CG4098-PA Nudix hydrolase domain-containing protein in Drosophila melanogaster

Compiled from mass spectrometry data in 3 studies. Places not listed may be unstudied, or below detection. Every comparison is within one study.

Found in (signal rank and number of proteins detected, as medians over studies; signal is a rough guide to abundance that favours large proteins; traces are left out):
• S2R+ cells | #1600 of 4200 (1 study)
• head | #3000 of 5300 (1 study)
• testis | #3500 of 5700 (1 study)